## RpL7A Large ribosomal subunit protein eL8 in Drosophila melanogaster

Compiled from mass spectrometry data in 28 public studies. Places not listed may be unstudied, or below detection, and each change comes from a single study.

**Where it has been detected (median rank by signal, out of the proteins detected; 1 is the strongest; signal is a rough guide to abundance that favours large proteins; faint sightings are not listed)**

* male accessory gland: rank 41 of 1500 (1 study)
* testis: rank 89 of 5700 (1 study)
* S2 cells: rank 50 of 1400 (1 study)
* embryo: rank 85 of 1600 (1 study)
* S2 cells (Drosophila melanogaster with Cricket paralysis virus): rank 80 of 750 (2 studies, 66 to 93)
* head: rank 210 of 4600 (4 studies, 190 to 440)
* prepupa: rank 290 of 6900 (1 study)
* S2R+ cells: rank 290 of 4200 (1 study)
* whole body: rank 230 of 2500 (4 studies, 77 to 470)
* female reproductive tract: rank 220 of 1700 (1 study)
* larva: rank 400 of 5100 (2 studies, 150 to 650)
* trachea: rank 150 of 700 (1 study)
* flight muscle: rank 280 of 2200 (1 study)
* midgut: rank 280 of 1400 (3 studies, 270 to 440)
* preblastoderm embryo extract: rank 670 of 2500 (1 study)

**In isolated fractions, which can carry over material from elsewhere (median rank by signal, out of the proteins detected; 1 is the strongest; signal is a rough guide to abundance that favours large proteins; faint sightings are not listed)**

* embryo, nucleus: rank 10 of 3600 (1 study)
* Kc167 cells, nucleus: rank 31 of 3600 (1 study)
* embryo, nuclear matrix: rank 25 of 1300 (1 study)
* S2 cells, lipid droplets: rank 65 of 4100 (1 study)
* L2-4 cells, membranes: rank 73 of 3900 (1 study)
* L2-4 cells, soluble nuclear extract: rank 75 of 3800 (1 study)
* L2-4 cells, final pellet: rank 77 of 3300 (1 study)
* L2-4 cells, cytoplasm: rank 78 of 3300 (1 study)
* L2-4 cells, chromatin: rank 180 of 3400 (1 study)
* brain, mitochondria: rank 510 of 2000 (1 study)

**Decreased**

* nuclear matrix isolated from nuclei of Drosophila melanogaster embryos; RNase A treatment vs untreated, both with nuclear stabilization: 2.7-fold (n=2)
* dissected guts of adult female Drosophila melanogaster; P. entomophila infection (16 h) vs uninfected: 1.5-fold (n=5)

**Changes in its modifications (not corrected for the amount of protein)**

* K228 SUMOylation (diGly remnant on lysine) (P46223): ovaries of adult Drosophila melanogaster, Ni-affinity purified and K-GG enriched; 6xHis-SUMO-TR pull-down vs wild-type control pull-down: quantified only in His-SUMO (n=3)
* K39 SUMOylation (diGly remnant on lysine) (P46223): ovaries of adult Drosophila melanogaster, Ni-affinity purified and K-GG enriched; 6xHis-SUMO-TR pull-down vs wild-type control pull-down: quantified only in His-SUMO (n=3)
* K53 SUMOylation (diGly remnant on lysine) (P46223): ovaries of adult Drosophila melanogaster, Ni-affinity purified and K-GG enriched; 6xHis-SUMO-TR pull-down vs wild-type control pull-down: quantified only in His-SUMO (n=3)
* K80 SUMOylation (diGly remnant on lysine) (P46223): ovaries of adult Drosophila melanogaster, Ni-affinity purified and K-GG enriched; 6xHis-SUMO-TR pull-down vs wild-type control pull-down: quantified only in His-SUMO (n=3)
* K94 SUMOylation (diGly remnant on lysine) (P46223): ovaries of adult Drosophila melanogaster, Ni-affinity purified and K-GG enriched; 6xHis-SUMO-TR pull-down vs wild-type control pull-down: quantified only in His-SUMO (n=3)